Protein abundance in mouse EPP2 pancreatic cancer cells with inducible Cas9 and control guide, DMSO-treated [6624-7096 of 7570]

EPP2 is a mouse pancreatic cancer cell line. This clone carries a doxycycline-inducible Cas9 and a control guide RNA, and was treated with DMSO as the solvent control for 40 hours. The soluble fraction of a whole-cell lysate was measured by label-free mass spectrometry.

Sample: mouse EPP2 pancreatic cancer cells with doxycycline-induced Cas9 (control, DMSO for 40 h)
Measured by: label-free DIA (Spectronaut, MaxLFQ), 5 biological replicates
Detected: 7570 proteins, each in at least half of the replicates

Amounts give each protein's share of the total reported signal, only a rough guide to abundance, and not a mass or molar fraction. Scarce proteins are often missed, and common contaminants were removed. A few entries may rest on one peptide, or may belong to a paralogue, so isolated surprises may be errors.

Cemip2	2.9 ppm
Lrr1	2.9 ppm
Mtatp6	2.9 ppm
Rrm2b	2.9 ppm
Bclaf3	2.9 ppm
B4galnt1	2.9 ppm
Jcad	2.9 ppm
Cds2	2.9 ppm
Btbd9	2.9 ppm
Ly9	2.9 ppm
Endod1	2.9 ppm
Chtf8	2.9 ppm
Ifi35	2.9 ppm
Hyal2	2.9 ppm
Oaf	2.9 ppm
Pon3	2.9 ppm
Tbc1d24	2.9 ppm
Ark2n	2.9 ppm
Cir1	2.9 ppm
Uncharacterized protein C15orf39 homolog (Q3TEI4)	2.9 ppm
Oma1	2.9 ppm
Chsy1	2.9 ppm
Ift70a2/Ift70a1/Ift70b	2.9 ppm
Tlcd3a	2.9 ppm
Gpn2	2.9 ppm
Alkbh4	2.9 ppm
Kif18b	2.9 ppm
Golga7	2.9 ppm
Fbxo33	2.9 ppm
Dusp19	2.9 ppm
Dpp7	2.9 ppm
Ulk3	2.9 ppm
Rasa4	2.9 ppm
Rpgr	2.9 ppm
Zscan21	2.9 ppm
Dse	2.9 ppm
Arhgef5	2.9 ppm
Ing1	2.8 ppm
Rufy3	2.8 ppm
Lrrc8d	2.8 ppm
Arsa	2.8 ppm
Myo9a	2.8 ppm
Ormdl1	2.8 ppm
Gpr89	2.8 ppm
Csgalnact2	2.8 ppm
Rbbp8	2.8 ppm
Tmcc3	2.8 ppm
Inip	2.8 ppm
Copz2	2.8 ppm
Atpsckmt	2.8 ppm
Pigg	2.8 ppm
Otud5	2.8 ppm
Chchd4	2.8 ppm
Ifi47	2.8 ppm
Myo19	2.8 ppm
Asnsd1	2.8 ppm
Mtmr1	2.8 ppm
Lipt2	2.8 ppm
Ero1b	2.8 ppm
Rmi1	2.8 ppm
Znf692	2.8 ppm
Recql5	2.8 ppm
Cenpx	2.8 ppm
Egr3	2.8 ppm
Tmem168	2.8 ppm
Prxl2a	2.8 ppm
Sirt7	2.8 ppm
Dvl3	2.8 ppm
Rab7b	2.8 ppm
Wdr53	2.7 ppm
Megf10	2.7 ppm
Acsl6	2.7 ppm
Rad51d	2.7 ppm
Pibf1	2.7 ppm
Bcar3	2.7 ppm
Avpi1	2.7 ppm
Polg	2.7 ppm
Mitochondrial protein C2orf69 homolog (Q9D9H8)	2.7 ppm
Thap4	2.7 ppm
Atg13	2.7 ppm
G2e3	2.7 ppm
Chchd3	2.7 ppm
Mterf1b/Mterf1a	2.7 ppm
Mpv17	2.7 ppm
Mief1	2.7 ppm
Gpc4	2.7 ppm
Podxl	2.7 ppm
Sugp2	2.7 ppm
Cenps	2.7 ppm
Nmes1	2.7 ppm
Ociad2	2.7 ppm
Plekha3	2.7 ppm
Acad10	2.7 ppm
Gsdme	2.7 ppm
Mocs2	2.7 ppm
Clk4	2.7 ppm
Uqcrh	2.7 ppm
Sidt2	2.7 ppm
Dkk2	2.6 ppm
Trnau1ap	2.6 ppm
Ngef	2.6 ppm
Klhdc3	2.6 ppm
Spry1	2.6 ppm
Cox16	2.6 ppm
Tiam2	2.6 ppm
Map4k3	2.6 ppm
Sesn2	2.6 ppm
Mettl4	2.6 ppm
Rchy1	2.6 ppm
Nherf2	2.6 ppm
Retsat	2.6 ppm
Selenos	2.6 ppm
Wee1	2.6 ppm
UPF0489 protein C5orf22 homolog (Q8BGC1)	2.6 ppm
Timm10b	2.6 ppm
Arhgap32	2.6 ppm
Bloc1s4	2.6 ppm
Cenpa	2.6 ppm
Tmem254	2.6 ppm
Cby1	2.6 ppm
Vezt	2.6 ppm
Dagla	2.6 ppm
Bag4	2.6 ppm
Trappc10	2.6 ppm
Irak1	2.6 ppm
Itpkc	2.6 ppm
Polk	2.6 ppm
Ank2	2.6 ppm
Crim1	2.6 ppm
Foxj2	2.6 ppm
Tpst1	2.6 ppm
Mlx	2.6 ppm
Vcan	2.6 ppm
Gm14401	2.5 ppm
Bcl9	2.5 ppm
Ppp1r37	2.5 ppm
Exo1	2.5 ppm
Zbtb11	2.5 ppm
Wwox	2.5 ppm
2310061I04Rik	2.5 ppm
Fam53c	2.5 ppm
Adss1	2.5 ppm
Plat	2.5 ppm
Fancl	2.5 ppm
Dcun1d2	2.5 ppm
Pcdh19	2.5 ppm
Tnfrsf10b	2.5 ppm
Zfp64	2.5 ppm
Tbc1d20	2.5 ppm
Zfp948	2.5 ppm
Zmiz2	2.5 ppm
Mettl27	2.5 ppm
Usp37	2.5 ppm
Ptges3l	2.5 ppm
Bbs2	2.5 ppm
Ksr1	2.5 ppm
Dnal1	2.5 ppm
mt-Co3	2.5 ppm
B4galt7	2.5 ppm
Zdhhc3	2.5 ppm
Adam15	2.5 ppm
Cgnl1	2.5 ppm
D2hgdh	2.5 ppm
Mical3	2.5 ppm
Or6d13	2.5 ppm
Gna12	2.5 ppm
Setd5	2.5 ppm
Rnf34	2.5 ppm
Emilin2	2.5 ppm
Depdc1a	2.5 ppm
Mier2	2.5 ppm
Foxc2	2.5 ppm
Ikbkg	2.5 ppm
Cavin4	2.5 ppm
Acta2	2.5 ppm
Tm2d2	2.5 ppm
Nhej1	2.5 ppm
Galnt3	2.5 ppm
Nucb2	2.4 ppm
Fastkd1	2.4 ppm
Ddx3y	2.4 ppm
Klhl7	2.4 ppm
Mtnd5	2.4 ppm
Dnmt3a	2.4 ppm
Dmac2	2.4 ppm
Tgfbr3	2.4 ppm
Mpzl1	2.4 ppm
Rhod	2.4 ppm
Nbeal1	2.4 ppm
Vangl1	2.4 ppm
Bmpr2	2.4 ppm
Ssr2	2.4 ppm
Hint3	2.4 ppm
Gjb3	2.4 ppm
Slc19a2	2.4 ppm
Ptdss2	2.4 ppm
Osgepl1	2.4 ppm
Tmem181a	2.4 ppm
Gpr107	2.4 ppm
Vhl	2.4 ppm
Clcn5	2.4 ppm
Flt1	2.4 ppm
Rnf41	2.4 ppm
Rfx7	2.4 ppm
Tmsb4x	2.4 ppm
Ccny	2.4 ppm
Lig4	2.4 ppm
Anxa8	2.4 ppm
Pbxip1	2.4 ppm
Alms1	2.4 ppm
Adprm	2.4 ppm
Pign	2.4 ppm
Ikzf5	2.4 ppm
Tmem132a	2.4 ppm
Srxn1	2.3 ppm
Phkg2	2.3 ppm
Baz2a	2.3 ppm
Pde4dip	2.3 ppm
Tulp4	2.3 ppm
TREMBL:Q1RMK2	2.3 ppm
Ak5	2.3 ppm
Golm2	2.3 ppm
Scara3	2.3 ppm
Prkab2	2.3 ppm
Amd2/Amd1	2.3 ppm
Plek2	2.3 ppm
Plekhm1	2.3 ppm
Clasrp	2.3 ppm
Rhbdf1	2.3 ppm
Ahi1	2.3 ppm
Kiaa0319l	2.3 ppm
Mthfr	2.3 ppm
Rusf1	2.3 ppm
Epb41l5/Epb41l4b	2.3 ppm
Dhdds	2.3 ppm
Rab4a	2.3 ppm
Micall1	2.3 ppm
Pcdh17	2.3 ppm
Gxylt2	2.3 ppm
Narf	2.3 ppm
Usp54	2.3 ppm
Peds1	2.3 ppm
Alg1	2.3 ppm
Znf608	2.3 ppm
Ank1	2.3 ppm
Slc9a6	2.3 ppm
Neil3	2.2 ppm
Atp7a	2.2 ppm
Znf740	2.2 ppm
Oscp1	2.2 ppm
Neo1	2.2 ppm
C1galt1c1	2.2 ppm
Lgals8	2.2 ppm
Wwc1	2.2 ppm
Gas1	2.2 ppm
Ppcdc	2.2 ppm
Med7	2.2 ppm
Dcaf11	2.2 ppm
Rest	2.2 ppm
Slc30a5	2.2 ppm
Pls1	2.2 ppm
Fbxw17	2.2 ppm
Pea15	2.2 ppm
Ago3	2.2 ppm
Tpk1	2.2 ppm
Neurl4	2.2 ppm
Cav2	2.2 ppm
Rnf6	2.2 ppm
Ext1	2.2 ppm
Mynn	2.2 ppm
Pigm	2.2 ppm
Tor3a	2.2 ppm
Aff1	2.2 ppm
Zfp236	2.2 ppm
Nudt7	2.2 ppm
Sik2	2.2 ppm
Plscr3	2.2 ppm
Tmem237	2.2 ppm
Wdr83	2.2 ppm
Pacs2	2.2 ppm
Dpagt1	2.2 ppm
Tpst2	2.2 ppm
C1qtnf3	2.2 ppm
Ccdc186	2.2 ppm
F8a1	2.2 ppm
Bcl2l11	2.2 ppm
L3mbtl3	2.2 ppm
Atxn1l	2.2 ppm
Ttc17	2.2 ppm
Fastk	2.2 ppm
Znf654	2.2 ppm
Nectin3	2.2 ppm
Rab11fip5	2.1 ppm
Des	2.1 ppm
Fahd2a	2.1 ppm
Rigi	2.1 ppm
Fam8a1	2.1 ppm
Akap8l	2.1 ppm
Nek8	2.1 ppm
Ash1l	2.1 ppm
Pex1	2.1 ppm
Zmynd19	2.1 ppm
Fbh1	2.1 ppm
Sema3e	2.1 ppm
Bad	2.1 ppm
Aggf1	2.1 ppm
Klf3	2.1 ppm
Gcc1	2.1 ppm
Zfp275	2.1 ppm
Prdm15	2.1 ppm
Pnpla7	2.1 ppm
Dtx2	2.1 ppm
Bdp1	2.1 ppm
Fmnl1	2.1 ppm
Zfp930	2.1 ppm
Ano1	2.1 ppm
Brms1	2.1 ppm
Tsku	2.1 ppm
Elavl2/Elavl4	2.1 ppm
Slc12a9	2.1 ppm
Crlf1	2.1 ppm
Retreg1	2.1 ppm
Znf445	2.1 ppm
Prag1	2.1 ppm
Znf507	2.1 ppm
Adcy6	2.1 ppm
Cep152	2 ppm
Amz2	2 ppm
Klhl12	2 ppm
Senp8	2 ppm
Wdr47	2 ppm
Zfp934	2 ppm
Itfg1	2 ppm
Unkl	2 ppm
Taf7	2 ppm
Cep162	2 ppm
Klhl2	2 ppm
Zfp62	2 ppm
Znf703	2 ppm
Uchl1	2 ppm
Kank1	2 ppm
Zmynd11	2 ppm
Slc11a2	2 ppm
Ppp2r3c	2 ppm
Cdk20	2 ppm
Rnf121	2 ppm
Axin1	2 ppm
Golga4	2 ppm
Tmbim1	2 ppm
Bmpr1a	2 ppm
Slc35b3	2 ppm
Haus7	1.9 ppm
Atp11a	1.9 ppm
Rnf135	1.9 ppm
Rcn3	1.9 ppm
Gzf1	1.9 ppm
Bcorl1	1.9 ppm
Dnah8	1.9 ppm
Dcaf10	1.9 ppm
Sema4c	1.9 ppm
Tgfbrap1	1.9 ppm
Inpp5k	1.9 ppm
Polg2	1.9 ppm
B4galt5	1.9 ppm
Trafd1	1.9 ppm
Nudt12	1.9 ppm
Smurf2	1.9 ppm
Lrrc1	1.9 ppm
Zfp60	1.9 ppm
Kdelr1	1.9 ppm
Ccndbp1	1.9 ppm
Stat2	1.9 ppm
Lrp6	1.9 ppm
Ifit1	1.9 ppm
Phf12	1.9 ppm
Dnajb14	1.9 ppm
Inpp5e	1.9 ppm
Atf4	1.9 ppm
Znf131	1.9 ppm
Kdelr2	1.9 ppm
Cers6	1.9 ppm
Fam83g	1.9 ppm
Ralgapa2	1.9 ppm
Dnajc5	1.9 ppm
Afmid	1.9 ppm
Mmab	1.9 ppm
Rnf13	1.9 ppm
Irgm1	1.9 ppm
Mcm9	1.9 ppm
Mtfmt	1.9 ppm
Agtpbp1	1.9 ppm
E2f8	1.9 ppm
Tbc1d2b	1.9 ppm
Sgms2	1.8 ppm
Tyk2	1.8 ppm
Hace1	1.8 ppm
Hs6st2	1.8 ppm
Serinc1	1.8 ppm
Sdhaf2	1.8 ppm
Pgap1	1.8 ppm
Dgka	1.8 ppm
Abcc5	1.8 ppm
Tapbp	1.8 ppm
Arl5b	1.8 ppm
Cry1	1.8 ppm
Atg14	1.8 ppm
Rell1	1.8 ppm
2610008E11Rik	1.8 ppm
Aftph	1.8 ppm
Mtx2	1.8 ppm
Wrap73	1.8 ppm
Znf146	1.8 ppm
Rhoq	1.8 ppm
Abcd1	1.8 ppm
Snapc2	1.8 ppm
Eogt	1.8 ppm
Plxna3	1.8 ppm
Bin3	1.8 ppm
Trps1	1.8 ppm
Gsdmd	1.8 ppm
Diras2	1.8 ppm
Slc25a15	1.8 ppm
Clmp	1.8 ppm
Alg10b	1.8 ppm
Ndst2	1.8 ppm
Cenpk	1.8 ppm
Txlng	1.8 ppm
Rab27b	1.8 ppm
Zfp619	1.8 ppm
Zfp866	1.8 ppm
Ap1ar	1.8 ppm
Ppp3r1	1.8 ppm
Tmem106b	1.8 ppm
Fbn2	1.8 ppm
Rab13	1.7 ppm
Plekhg5	1.7 ppm
Ap5b1	1.7 ppm
Apcdd1	1.7 ppm
Gm32717	1.7 ppm
Trim37	1.7 ppm
Ca13	1.7 ppm
Bid	1.7 ppm
Dot1l	1.7 ppm
Tgfb1	1.7 ppm
Zdhhc12	1.7 ppm
Nmrk1	1.7 ppm
Ccdc191	1.7 ppm
Slc44a1	1.7 ppm
Elk4	1.7 ppm
Ndufs6	1.7 ppm
Talpid3	1.7 ppm
Tcf4	1.7 ppm
Agpat5	1.7 ppm
Trim2	1.7 ppm
Lacc1	1.7 ppm
Ppp1r15b	1.7 ppm
Mast2	1.7 ppm
Mtss1	1.7 ppm
Slc35f6	1.7 ppm
Smim11	1.7 ppm
Zmat3	1.7 ppm
Uncharacterized protein C19orf44 homolog (Q922C1)	1.7 ppm
Akap12	1.7 ppm
Map9	1.7 ppm
Dynlt3	1.7 ppm
Klhl20	1.7 ppm
Zfp65	1.7 ppm
Oasl1	1.7 ppm
Mfsd1	1.7 ppm
Cep44	1.7 ppm
Ulk1	1.7 ppm
Snx19	1.6 ppm
C2cd2l	1.6 ppm